Title: Lztfl1 (Leucine zipper transcription factor-like protein 1), Rattus norvegicus

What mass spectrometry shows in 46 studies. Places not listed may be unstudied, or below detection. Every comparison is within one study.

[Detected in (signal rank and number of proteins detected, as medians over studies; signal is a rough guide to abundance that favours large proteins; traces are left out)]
  spermatids; #130 of 4200 (1 study)
  spermatocytes; #150 of 4300 (1 study)
  ependymal cells; #430 of 1100 (1 study)
  testis; #730 of 3000 (4 studies, 600 to 910)
  Sertoli cells; #920 of 4400 (1 study)
  cerebellar white matter; #970 of 4900 (1 study)
  bronchoalveolar lavage fluid; #490 of 1100 (1 study)
  cerebellum molecular layer; #1100 of 5100 (1 study)
  frontal cortex; #1200 of 6700 (1 study)
  lateral septum; #970 of 3800 (1 study)
  kidney tubules; #1300 of 5900 (1 study)
  nucleus accumbens; #1400 of 5900 (2 studies, 990 to 1700)
  neurointermediate lobe of pituitary; #1500 of 7400 (2 studies, 1200 to 1800)
  spinal cord; #1600 of 5500 (4 studies, 1300 to 3000)
  glomerulus; #1700 of 6200 (1 study)
  heart primordium; #2000 of 7200 (1 study)
  kidney; #1600 of 4000 (6 studies, 1200 to 1900)
  visual cortex; #1200 of 1900 (1 study)
  hippocampus; #2000 of 4800 (7 studies, 1200 to 2800)
  cerebral cortex; #1800 of 3900 (1 study)
  trigeminal ganglion; #2200 of 4800 (1 study)
  PC12 cells; #1700 of 2900 (2 studies, 1300 to 2100)
  medial prefrontal cortex; #2200 of 4500 (1 study)
  medial amygdala; #2200 of 4500 (1 study)
  bone marrow mesenchymal stromal cells; #2800 of 7300 (1 study)
  primitive heart tube; #2800 of 7100 (1 study)
  cortical neurons; #2500 of 4700 (1 study)
  heart left ventricle; #2100 of 3300 (1 study)
  brain; #2900 of 6100 (2 studies, 2300 to 3500)
  right atrium; #2800 of 5700 (1 study)
  left atrium; #3000 of 5600 (1 study)
  lung; #3800 of 7600 (2 studies, 3200 to 4400)
  INS-1E cells; #4400 of 10000 (1 study)
  submandibular gland; #3000 of 4700 (1 study)
  cultured neuronal cells; #3600 of 6300 (1 study)
  right ventricle; #3400 of 5300 (1 study)
  left ventricle; #3500 of 5400 (1 study)
  heart; #3900 of 6400 (3 studies, 1200 to 4200)
  NR8383 cells; #4100 of 6000 (1 study)

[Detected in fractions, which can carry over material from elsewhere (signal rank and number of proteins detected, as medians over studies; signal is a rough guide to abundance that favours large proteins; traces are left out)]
  frontal cortex, synaptosomes; #1600 of 6700 (1 study)

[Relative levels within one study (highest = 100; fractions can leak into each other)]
  testis 100, kidney 28, brain 12, spleen 9, down to lung 9
  testis 100, kidney 33, lung 13
  fractions of INS-1E cells: cytoplasm 100, whole 32, membranes 2

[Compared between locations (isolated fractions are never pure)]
  cytoplasm vs total lysate, in Rattus norvegicus INS-1E cells: 2x higher (n=3)
  membrane fraction vs total lysate, in Rattus norvegicus INS-1E cells: 9.8x lower (n=3)
  kidney vs lung, in Rattus norvegicus: 3.4x higher (n=8, technical repeats)
  left atrium vs left ventricle, in heart tissue of rats: 1.7x higher (n=3)
  lung vs kidney, in Rattus norvegicus: 2.8x lower (n=4)
  right atrium vs right ventricle, in heart tissue of rats: 1.8x higher (n=3)
  testis vs kidney, in Rattus norvegicus: 3.1x higher (n=4)